# Cation transporter (PP_0683) in Pseudomonas putida

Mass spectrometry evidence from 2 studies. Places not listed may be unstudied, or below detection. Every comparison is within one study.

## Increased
  Pseudomonas putida KT2440 wild-type cells carrying plasmid pTE518; 1 g/L isoprenol vs glucose: quantified only in 1 g/L isoprenol (n=2)
  Pseudomonas putida KT2440 wild-type cells carrying plasmid pTE518; 2 g/L isoprenol vs glucose: quantified only in 2 g/L isoprenol (n=2)

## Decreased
  Pseudomonas putida KT2440 cells; 0.5 uM PQQ vs DMSO, start-phase culture: 3.4-fold (n=4)